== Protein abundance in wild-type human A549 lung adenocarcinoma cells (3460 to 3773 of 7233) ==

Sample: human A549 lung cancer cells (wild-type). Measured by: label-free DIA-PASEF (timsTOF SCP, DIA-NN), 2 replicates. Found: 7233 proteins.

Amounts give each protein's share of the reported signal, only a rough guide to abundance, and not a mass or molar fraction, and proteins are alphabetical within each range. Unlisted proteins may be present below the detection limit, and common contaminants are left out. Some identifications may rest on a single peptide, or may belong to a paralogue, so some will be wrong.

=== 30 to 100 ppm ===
{"Gene": "ABCB8", "Name": "Mitochondrial potassium channel ATP-binding subunit"}
{"Gene": "ACOT8", "Name": "Acyl-coenzyme A thioesterase 8"}
{"Gene": "ACP6", "Name": "Lysophosphatidic acid phosphatase type 6"}
{"Gene": "ACSL1", "Name": "Long-chain-fatty-acid--CoA ligase 1"}
{"Gene": "AGO1", "Name": "Protein argonaute-1"}
{"Gene": "AGPAT1", "Name": "1-acyl-sn-glycerol-3-phosphate acyltransferase alpha"}
{"Gene": "AGRN", "Name": "Agrin"}
{"Gene": "AGTRAP", "Name": "Type-1 angiotensin II receptor-associated protein"}
{"Gene": "ALCAM", "Name": "CD166 antigen"}
{"Gene": "AMZ2", "Name": "Archaemetzincin-2"}
{"Gene": "ANAPC7", "Name": "Anaphase-promoting complex subunit 7"}
{"Gene": "ANKLE2", "Name": "Ankyrin repeat and LEM domain-containing protein 2"}
{"Gene": "ANKRD17", "Name": "Ankyrin repeat domain-containing protein 17"}
{"Gene": "AP1S2", "Name": "AP-1 complex subunit sigma-2"}
{"Gene": "AP3B2", "Name": "AP-3 complex subunit beta-2"}
{"Gene": "ARAF", "Name": "Serine/threonine-protein kinase A-Raf"}
{"Gene": "ARFGEF2", "Name": "Brefeldin A-inhibited guanine nucleotide-exchange protein 2"}
{"Gene": "ARHGAP35", "Name": "Rho GTPase-activating protein 35"}
{"Gene": "ARHGAP5", "Name": "Rho GTPase-activating protein 5"}
{"Gene": "ARMC9", "Name": "LisH domain-containing protein ARMC9"}
{"Gene": "ARMH3", "Name": "Armadillo-like helical domain-containing protein 3"}
{"Gene": "ASB9", "Name": "Ankyrin repeat and SOCS box protein 9"}
{"Gene": "ASCC1", "Name": "Activating signal cointegrator 1 complex subunit 1"}
{"Gene": "ASXL1", "Name": "Polycomb group protein ASXL1"}
{"Gene": "ATP1B3", "Name": "Sodium/potassium-transporting ATPase subunit beta-3"}
{"Gene": "ATR", "Name": "Serine/threonine-protein kinase ATR"}
{"Gene": "AVL9", "Name": "Late secretory pathway protein AVL9 homolog"}
{"Gene": "B4GAT1", "Name": "Beta-1,4-glucuronyltransferase 1"}
{"Gene": "BCAP29", "Name": "B-cell receptor-associated protein 29"}
{"Gene": "BET1", "Name": "BET1 homolog"}
{"Gene": "BIN1", "Name": "Myc box-dependent-interacting protein 1"}
{"Gene": "BIRC3", "Name": "Baculoviral IAP repeat-containing protein 3"}
{"Gene": "BLOC1S5", "Name": "Biogenesis of lysosome-related organelles complex 1 subunit 5"}
{"Gene": "BNIP1", "Name": "Vesicle transport protein SEC20"}
{"Gene": "BOP1", "Name": "Ribosome biogenesis protein BOP1"}
{"Gene": "BRAT1", "Name": "Integrator complex assembly factor BRAT1"}
{"Gene": "BSCL2", "Name": "Seipin"}
{"Gene": "BUD23", "Name": "18S rRNA (guanine-N(7))-methyltransferase"}
{"Gene": "C2orf68", "Name": "UPF0561 protein C2orf68"}
{"Gene": "C9orf78", "Name": "Splicing factor C9orf78"}
{"Gene": "CALCOCO2", "Name": "Calcium-binding and coiled-coil domain-containing protein 2"}
{"Gene": "CAMK2G", "Name": "Calcium/calmodulin-dependent protein kinase type II subunit gamma"}
{"Gene": "CASK", "Name": "Peripheral plasma membrane protein CASK"}
{"Gene": "CBX1", "Name": "Chromobox protein homolog 1"}
{"Gene": "CCDC43", "Name": "Coiled-coil domain-containing protein 43"}
{"Gene": "CCDC65", "Name": "Dynein regulatory complex subunit 2"}
{"Gene": "CCDC88A", "Name": "Girdin"}
{"Gene": "CCDC93", "Name": "Coiled-coil domain-containing protein 93"}
{"Gene": "CCNY", "Name": "Cyclin-Y"}
{"Gene": "CCP110", "Name": "Centriolar coiled-coil protein of 110 kDa"}
{"Gene": "CDC23", "Name": "Cell division cycle protein 23 homolog"}
{"Gene": "CDC73", "Name": "Parafibromin"}
{"Gene": "CDK11A", "Name": "Cyclin-dependent kinase 11A"}
{"Gene": "CDK4", "Name": "Cyclin-dependent kinase 4"}
{"Gene": "CDK6", "Name": "Cyclin-dependent kinase 6"}
{"Gene": "CDKN2AIP", "Name": "CDKN2A-interacting protein"}
{"Gene": "CGN", "Name": "Cingulin"}
{"Gene": "CKS1B", "Name": "Cyclin-dependent kinases regulatory subunit 1"}
{"Gene": "CLEC16A", "Name": "Protein CLEC16A"}
{"Gene": "COG6", "Name": "Conserved oligomeric Golgi complex subunit 6"}
{"Gene": "COL14A1", "Name": "Collagen alpha-1(XIV) chain"}
{"Gene": "COL6A1", "Name": "Collagen alpha-1(VI) chain"}
{"Gene": "COMMD4", "Name": "COMM domain-containing protein 4"}
{"Gene": "COMMD9", "Name": "COMM domain-containing protein 9"}
{"Gene": "COPS7A", "Name": "COP9 signalosome complex subunit 7a"}
{"Gene": "CORO7", "Name": "Coronin-7"}
{"Gene": "CPSF7", "Name": "Cleavage and polyadenylation specificity factor subunit 7"}
{"Gene": "CRNKL1", "Name": "Crooked neck-like protein 1"}
{"Gene": "CRYL1", "Name": "Lambda-crystallin homolog"}
{"Gene": "CSRP2", "Name": "Cysteine and glycine-rich protein 2"}
{"Gene": "CTU1", "Name": "Cytoplasmic tRNA 2-thiolation protein 1"}
{"Gene": "CUX1", "Name": "Protein CASP"}
{"Gene": "CWF19L1", "Name": "CWF19-like protein 1"}
{"Gene": "CWF19L2", "Name": "CWF19-like protein 2"}
{"Gene": "DAGLB", "Name": "Diacylglycerol lipase-beta"}
{"Gene": "DCTN6", "Name": "Dynactin subunit 6"}
{"Gene": "DHRSX", "Name": "Polyprenol dehydrogenase"}
{"Gene": "DHX16", "Name": "Pre-mRNA-splicing factor ATP-dependent RNA helicase DHX16"}
{"Gene": "DIS3L2", "Name": "DIS3-like exonuclease 2"}
{"Gene": "DKC1", "Name": "H/ACA ribonucleoprotein complex subunit DKC1"}
{"Gene": "DMAC1", "Name": "Distal membrane-arm assembly complex protein 1"}
{"Gene": "DNAJB12", "Name": "DnaJ homolog subfamily B member 12"}
{"Gene": "DNAJC1", "Name": "DnaJ homolog subfamily C member 1"}
{"Gene": "DNAJC17", "Name": "DnaJ homolog subfamily C member 17"}
{"Gene": "DNPH1", "Name": "5-hydroxymethyl-dUMP N-hydrolase"}
{"Gene": "DOCK1", "Name": "Dedicator of cytokinesis protein 1"}
{"Gene": "DOCK4", "Name": "Dedicator of cytokinesis protein 4"}
{"Gene": "DPF2", "Name": "Zinc finger protein ubi-d4"}
{"Gene": "DRAP1", "Name": "Dr1-associated corepressor"}
{"Gene": "EEFSEC", "Name": "Selenocysteine-specific elongation factor"}
{"Gene": "EFCAB5", "Name": "EF-hand calcium-binding domain-containing protein 5"}
{"Gene": "EIF2B3", "Name": "Translation initiation factor eIF2B subunit gamma"}
{"Gene": "EIF3M", "Name": "Eukaryotic translation initiation factor 3 subunit M"}
{"Gene": "ELAVL4", "Name": "ELAV-like protein 4"}
{"Gene": "ERCC1", "Name": "DNA excision repair protein ERCC-1"}
{"Gene": "ERF", "Name": "ETS domain-containing transcription factor ERF"}
{"Gene": "EXOC5", "Name": "Exocyst complex component 5"}
{"Gene": "EXOC7", "Name": "Exocyst complex component 7"}
{"Gene": "FAM20B", "Name": "Glycosaminoglycan xylosylkinase"}
{"Gene": "FAS", "Name": "Tumor necrosis factor receptor superfamily member 6"}
{"Gene": "FASTKD2", "Name": "FAST kinase domain-containing protein 2, mitochondrial"}
{"Gene": "FASTKD5", "Name": "FAST kinase domain-containing protein 5, mitochondrial"}
{"Gene": "FBLIM1", "Name": "Filamin-binding LIM protein 1"}
{"Gene": "FBXL18", "Name": "F-box/LRR-repeat protein 18"}
{"Gene": "FHIP2B", "Name": "FHF complex subunit HOOK-interacting protein 2B"}
{"Gene": "FHL3", "Name": "Four and a half LIM domains protein 3"}
{"Gene": "FIP1L1", "Name": "Pre-mRNA 3'-end-processing factor FIP1"}
{"Gene": "FOCAD", "Name": "Focadhesin"}
{"Gene": "FUNDC1", "Name": "FUN14 domain-containing protein 1"}
{"Gene": "GABARAP", "Name": "Gamma-aminobutyric acid receptor-associated protein"}
{"Gene": "GAN", "Name": "Gigaxonin"}
{"Gene": "GATB", "Name": "Glutamyl-tRNA(Gln) amidotransferase subunit B, mitochondrial"}
{"Gene": "GCC1", "Name": "GRIP and coiled-coil domain-containing protein 1"}
{"Gene": "GFPT2", "Name": "Glutamine--fructose-6-phosphate aminotransferase [isomerizing] 2"}
{"Gene": "GHDC", "Name": "GH3 domain-containing protein"}
{"Gene": "GIT1", "Name": "ARF GTPase-activating protein GIT1"}
{"Gene": "GNPDA2", "Name": "Glucosamine-6-phosphate deaminase 2"}
{"Gene": "GOLGA1", "Name": "Golgin subfamily A member 1"}
{"Gene": "GOLM2", "Name": "Protein GOLM2"}
{"Gene": "GPALPP1", "Name": "GPALPP motifs-containing protein 1"}
{"Gene": "GPR108", "Name": "Protein GPR108"}
{"Gene": "GPT", "Name": "Alanine aminotransferase 1"}
{"Gene": "GSKIP", "Name": "GSK3B-interacting protein"}
{"Gene": "GSTM5", "Name": "Glutathione S-transferase Mu 5"}
{"Gene": "GTF2E1", "Name": "General transcription factor IIE subunit 1"}
{"Gene": "GTPBP1", "Name": "GTP-binding protein 1"}
{"Gene": "HACD2", "Name": "Very-long-chain (3R)-3-hydroxyacyl-CoA dehydratase 2"}
{"Gene": "HAT1", "Name": "Histone acetyltransferase type B catalytic subunit"}
{"Gene": "HBS1L", "Name": "HBS1-like protein"}
{"Gene": "HDAC2", "Name": "Histone deacetylase 2"}
{"Gene": "HDHD2", "Name": "Haloacid dehalogenase-like hydrolase domain-containing protein 2"}
{"Gene": "HEATR6", "Name": "HEAT repeat-containing protein 6"}
{"Gene": "HECTD1", "Name": "E3 ubiquitin-protein ligase HECTD1"}
{"Gene": "HECTD3", "Name": "E3 ubiquitin-protein ligase HECTD3"}
{"Gene": "HSP90AA4P", "Name": "Putative heat shock protein HSP 90-alpha A4"}
{"Gene": "HSPA12A", "Name": "Heat shock 70 kDa protein 12A"}
{"Gene": "HTT", "Name": "Huntingtin"}
{"Gene": "IAH1", "Name": "Isoamyl acetate-hydrolyzing esterase 1 homolog"}
{"Gene": "IDUA", "Name": "Alpha-L-iduronidase"}
{"Gene": "IFT74", "Name": "Intraflagellar transport protein 74 homolog"}
{"Gene": "INTS11", "Name": "Integrator complex subunit 11"}
{"Gene": "IRS2", "Name": "Insulin receptor substrate 2"}
{"Gene": "ITPRIP", "Name": "Inositol 1,4,5-trisphosphate receptor-interacting protein"}
{"Gene": "ITSN2", "Name": "Intersectin-2"}
{"Gene": "KIF16B", "Name": "Kinesin-like protein KIF16B"}
{"Gene": "KIF2A", "Name": "Kinesin-like protein KIF2A"}
{"Gene": "KIF3A", "Name": "Kinesin-like protein KIF3A"}
{"Gene": "KIFAP3", "Name": "Kinesin-associated protein 3"}
{"Gene": "LGALS3BP", "Name": "Galectin-3-binding protein"}
{"Gene": "LLGL2", "Name": "LLGL scribble cell polarity complex component 2"}
{"Gene": "LPIN1", "Name": "Phosphatidate phosphatase LPIN1"}
{"Gene": "LZTFL1", "Name": "Leucine zipper transcription factor-like protein 1"}
{"Gene": "MAP3K2", "Name": "Mitogen-activated protein kinase kinase kinase 2"}
{"Gene": "MAPK14", "Name": "Mitogen-activated protein kinase 14"}
{"Gene": "MAPKAPK2", "Name": "MAP kinase-activated protein kinase 2"}
{"Gene": "MARK3", "Name": "MAP/microtubule affinity-regulating kinase 3"}
{"Gene": "MAST2", "Name": "Microtubule-associated serine/threonine-protein kinase 2"}
{"Gene": "MBNL2", "Name": "Muscleblind-like protein 2"}
{"Gene": "MCCC1", "Name": "Methylcrotonoyl-CoA carboxylase subunit alpha, mitochondrial"}
{"Gene": "MCUR1", "Name": "Mitochondrial calcium uniporter regulator 1"}
{"Gene": "MED18", "Name": "Mediator of RNA polymerase II transcription subunit 18"}
{"Gene": "MED4", "Name": "Mediator of RNA polymerase II transcription subunit 4"}
{"Gene": "MGME1", "Name": "Mitochondrial genome maintenance exonuclease 1"}
{"Gene": "MICALL1", "Name": "MICAL-like protein 1"}
{"Gene": "MICU2", "Name": "Calcium uptake protein 2, mitochondrial"}
{"Gene": "MLPH", "Name": "Melanophilin"}
{"Gene": "MOB2", "Name": "MOB kinase activator 2"}
{"Gene": "MON1B", "Name": "Vacuolar fusion protein MON1 homolog B"}
{"Gene": "MON2", "Name": "Protein MON2 homolog"}
{"Gene": "MPHOSPH9", "Name": "M-phase phosphoprotein 9"}
{"Gene": "MRPL34", "Name": "Large ribosomal subunit protein bL34m"}
{"Gene": "MSRA", "Name": "Mitochondrial peptide methionine sulfoxide reductase"}
{"Gene": "MT-ND2", "Name": "NADH-ubiquinone oxidoreductase chain 2"}
{"Gene": "MTIF3", "Name": "Translation initiation factor IF-3, mitochondrial"}
{"Gene": "MTM1", "Name": "Myotubularin"}
{"Gene": "MYO1A", "Name": "Unconventional myosin-Ia"}
{"Gene": "MYO9A", "Name": "Unconventional myosin-IXa"}
{"Gene": "NCAPH", "Name": "Condensin complex subunit 2"}
{"Gene": "NCOR1", "Name": "Nuclear receptor corepressor 1"}
{"Gene": "NDUFC2-KCTD14", "Name": "NADH dehydrogenase [ubiquinone] 1 subunit C2, isoform 2"}
{"Gene": "NFRKB", "Name": "Nuclear factor related to kappa-B-binding protein"}
{"Gene": "NFYC", "Name": "Nuclear transcription factor Y subunit gamma"}
{"Gene": "NMI", "Name": "N-myc-interactor"}
{"Gene": "NPM3", "Name": "Nucleoplasmin-3"}
{"Gene": "NTAN1", "Name": "Protein N-terminal asparagine amidohydrolase"}
{"Gene": "NUDT16", "Name": "U8 snoRNA-decapping enzyme"}
{"Gene": "NUP210", "Name": "Nuclear pore membrane glycoprotein 210"}
{"Gene": "NUP54", "Name": "Nucleoporin p54"}
{"Gene": "NUP62", "Name": "Nuclear pore glycoprotein p62"}
{"Gene": "ORC1", "Name": "Origin recognition complex subunit 1"}
{"Gene": "ORMDL3", "Name": "ORM1-like protein 3"}
{"Gene": "OSBPL9", "Name": "Oxysterol-binding protein-related protein 9"}
{"Gene": "OTUD6B", "Name": "Deubiquitinase OTUD6B"}
{"Gene": "OTUD7B", "Name": "OTU domain-containing protein 7B"}
{"Gene": "PAF1", "Name": "RNA polymerase II-associated factor 1 homolog"}
{"Gene": "PAFAH2", "Name": "Platelet-activating factor acetylhydrolase 2, cytoplasmic"}
{"Gene": "PAM16", "Name": "Mitochondrial import inner membrane translocase subunit TIM16"}
{"Gene": "PARD6B", "Name": "Partitioning defective 6 homolog beta"}
{"Gene": "PARL", "Name": "Presenilin-associated rhomboid-like protein, mitochondrial"}
{"Gene": "PATZ1", "Name": "POZ-, AT hook-, and zinc finger-containing protein 1"}
{"Gene": "PDS5B", "Name": "Sister chromatid cohesion protein PDS5 homolog B"}
{"Gene": "PECR", "Name": "Peroxisomal trans-2-enoyl-CoA reductase"}
{"Gene": "PELO", "Name": "Protein pelota homolog"}
{"Gene": "PHAX", "Name": "Phosphorylated adapter RNA export protein"}
{"Gene": "PHKA2", "Name": "Phosphorylase b kinase regulatory subunit alpha, liver isoform"}
{"Gene": "PHRF1", "Name": "PHD and RING finger domain-containing protein 1"}
{"Gene": "PIGS", "Name": "GPI-anchor transamidase component PIGS"}
{"Gene": "PLA2G4A", "Name": "Cytosolic phospholipase A2"}
{"Gene": "PLCG1", "Name": "1-phosphatidylinositol 4,5-bisphosphate phosphodiesterase gamma-1"}
{"Gene": "PNKP", "Name": "Bifunctional polynucleotide phosphatase/kinase"}
{"Gene": "PODXL", "Name": "Podocalyxin"}
{"Gene": "POLD1", "Name": "DNA polymerase delta catalytic subunit"}
{"Gene": "POLR2C", "Name": "DNA-directed RNA polymerase II subunit RPB3"}
{"Gene": "PPIE", "Name": "Peptidyl-prolyl cis-trans isomerase E"}
{"Gene": "PPIL4", "Name": "Peptidyl-prolyl cis-trans isomerase-like 4"}
{"Gene": "PPP1R18", "Name": "Phostensin"}
{"Gene": "PPP3CC", "Name": "Serine/threonine-protein phosphatase 2B catalytic subunit gamma isoform"}
{"Gene": "PPP4R3A", "Name": "Serine/threonine-protein phosphatase 4 regulatory subunit 3A"}
{"Gene": "PPP6R1", "Name": "Serine/threonine-protein phosphatase 6 regulatory subunit 1"}
{"Gene": "PTDSS2", "Name": "Phosphatidylserine synthase 2"}
{"Gene": "PTPN2", "Name": "Tyrosine-protein phosphatase non-receptor type 2"}
{"Gene": "PTPN23", "Name": "Tyrosine-protein phosphatase non-receptor type 23"}
{"Gene": "PTPN6", "Name": "Tyrosine-protein phosphatase non-receptor type 6"}
{"Gene": "PTPN9", "Name": "Tyrosine-protein phosphatase non-receptor type 9"}
{"Gene": "RAB24", "Name": "Ras-related protein Rab-24"}
{"Gene": "RAF1", "Name": "RAF proto-oncogene serine/threonine-protein kinase"}
{"Gene": "RANBP10", "Name": "Ran-binding protein 10"}
{"Gene": "RASA1", "Name": "Ras GTPase-activating protein 1"}
{"Gene": "RBM34", "Name": "RNA-binding protein 34"}
{"Gene": "RELCH", "Name": "RAB11-binding protein RELCH"}
{"Gene": "RFX2", "Name": "DNA-binding protein RFX2"}
{"Gene": "RIN1", "Name": "Ras and Rab interactor 1"}
{"Gene": "RIPK1", "Name": "Receptor-interacting serine/threonine-protein kinase 1"}
{"Gene": "RNF170", "Name": "E3 ubiquitin-protein ligase RNF170"}
{"Gene": "RPA3", "Name": "Replication protein A 14 kDa subunit"}
{"Gene": "RPS6KB1", "Name": "Ribosomal protein S6 kinase beta-1"}
{"Gene": "RRAGC", "Name": "Ras-related GTP-binding protein C"}
{"Gene": "RRM2", "Name": "Ribonucleoside-diphosphate reductase subunit M2"}
{"Gene": "RRS1", "Name": "Ribosome biogenesis regulatory protein homolog"}
{"Gene": "RSL1D1", "Name": "Ribosomal L1 domain-containing protein 1"}
{"Gene": "SAFB", "Name": "Scaffold attachment factor B1"}
{"Gene": "SAMD4B", "Name": "Protein Smaug homolog 2"}
{"Gene": "SCYL2", "Name": "SCY1-like protein 2"}
{"Gene": "SEC24A", "Name": "Protein transport protein Sec24A"}
{"Gene": "SFXN4", "Name": "Sideroflexin-4"}
{"Gene": "SIGMAR1", "Name": "Sigma non-opioid intracellular receptor 1"}
{"Gene": "SIN3A", "Name": "Paired amphipathic helix protein Sin3a"}
{"Gene": "SIRT3", "Name": "NAD-dependent protein deacetylase sirtuin-3, mitochondrial"}
{"Gene": "SLC12A4", "Name": "Solute carrier family 12 member 4"}
{"Gene": "SLC25A46", "Name": "Mitochondrial outer membrane protein SLC25A46"}
{"Gene": "SLC4A1AP", "Name": "Kanadaptin"}
{"Gene": "SMC4", "Name": "Structural maintenance of chromosomes protein 4"}
{"Gene": "SMTN", "Name": "Smoothelin"}
{"Gene": "SNAP91", "Name": "Clathrin coat assembly protein AP180"}
{"Gene": "SNUPN", "Name": "Snurportin-1"}
{"Gene": "SNX7", "Name": "Sorting nexin-7"}
{"Gene": "SORBS3", "Name": "Vinexin"}
{"Gene": "SPECC1", "Name": "Cytospin-B"}
{"Gene": "SRM", "Name": "Spermidine synthase"}
{"Gene": "STAM2", "Name": "Signal transducing adapter molecule 2"}
{"Gene": "STARD7", "Name": "StAR-related lipid transfer protein 7, mitochondrial"}
{"Gene": "STAT5A", "Name": "Signal transducer and activator of transcription 5A"}
{"Gene": "STK38", "Name": "Serine/threonine-protein kinase 38"}
{"Gene": "STMN2", "Name": "Stathmin-2"}
{"Gene": "STRN3", "Name": "Striatin-3"}
{"Gene": "STRN4", "Name": "Striatin-4"}
{"Gene": "STX5", "Name": "Syntaxin-5"}
{"Gene": "STX6", "Name": "Syntaxin-6"}
{"Gene": "SUMF1", "Name": "Formylglycine-generating enzyme"}
{"Gene": "TAOK3", "Name": "Serine/threonine-protein kinase TAO3"}
{"Gene": "TAP1", "Name": "Antigen peptide transporter 1"}
{"Gene": "TAPBP", "Name": "Tapasin"}
{"Gene": "TBC1D20", "Name": "TBC1 domain family member 20"}
{"Gene": "TBC1D5", "Name": "TBC1 domain family member 5"}
{"Gene": "TBK1", "Name": "Serine/threonine-protein kinase TBK1"}
{"Gene": "TBL1XR1", "Name": "F-box-like/WD repeat-containing protein TBL1XR1"}
{"Gene": "TCOF1", "Name": "Treacle protein"}
{"Gene": "TERF2IP", "Name": "Telomeric repeat-binding factor 2-interacting protein 1"}
{"Gene": "TESC", "Name": "Calcineurin B homologous protein 3"}
{"Gene": "TGFB1I1", "Name": "Transforming growth factor beta-1-induced transcript 1 protein"}
{"Gene": "TLCD1", "Name": "TLC domain-containing protein 1"}
{"Gene": "TMEM106B", "Name": "Transmembrane protein 106B"}
{"Gene": "TMEM165", "Name": "Putative divalent cation/proton antiporter TMEM165"}
{"Gene": "TMEM177", "Name": "Transmembrane protein 177"}
{"Gene": "TMEM237", "Name": "Transmembrane protein 237"}
{"Gene": "TNFAIP8", "Name": "Tumor necrosis factor alpha-induced protein 8"}
{"Gene": "TOMM7", "Name": "Mitochondrial import receptor subunit TOM7 homolog"}
{"Gene": "TOR1A", "Name": "Torsin-1A"}
{"Gene": "TP53BP1", "Name": "TP53-binding protein 1"}
{"Gene": "TPPP3", "Name": "Tubulin polymerization-promoting protein family member 3"}
{"Gene": "TRAF2", "Name": "TNF receptor-associated factor 2"}
{"Gene": "TRAPPC12", "Name": "Trafficking protein particle complex subunit 12"}
{"Gene": "TRAPPC8", "Name": "Trafficking protein particle complex subunit 8"}
{"Gene": "TRIM21", "Name": "E3 ubiquitin-protein ligase TRIM21"}
{"Gene": "TRIM56", "Name": "E3 ubiquitin-protein ligase TRIM56"}
{"Gene": "TSPAN6", "Name": "Tetraspanin-6"}
{"Gene": "TTPAL", "Name": "Alpha-tocopherol transfer protein-like"}
{"Gene": "TUSC3", "Name": "Dolichyl-diphosphooligosaccharide--protein glycosyltransferase subunit TUSC3"}
{"Gene": "TXLNG", "Name": "Gamma-taxilin"}
{"Gene": "TXNDC9", "Name": "Thioredoxin domain-containing protein 9"}
{"Gene": "UBASH3B", "Name": "Ubiquitin-associated and SH3 domain-containing protein B"}
{"Gene": "UBXN6", "Name": "UBX domain-containing protein 6"}
{"Gene": "UFSP2", "Name": "Ufm1-specific protease 2"}
{"Gene": "UPP1", "Name": "Uridine phosphorylase 1"}
{"Gene": "VIPAS39", "Name": "Spermatogenesis-defective protein 39 homolog"}
{"Gene": "VPS4B", "Name": "Vacuolar protein sorting-associated protein 4B"}
{"Gene": "VWA8", "Name": "von Willebrand factor A domain-containing protein 8"}
{"Gene": "WDR13", "Name": "WD repeat-containing protein 13"}
{"Gene": "WDR55", "Name": "WD repeat-containing protein 55"}
{"Gene": "WDR77", "Name": "Methylosome protein WDR77"}
{"Gene": "XPO6", "Name": "Exportin-6"}
{"Gene": "YTHDC2", "Name": "3'-5' RNA helicase YTHDC2"}
{"Gene": "ZCWPW1", "Name": "Zinc finger CW-type PWWP domain protein 1"}
{"Gene": "ZNF506", "Name": "Zinc finger protein 506"}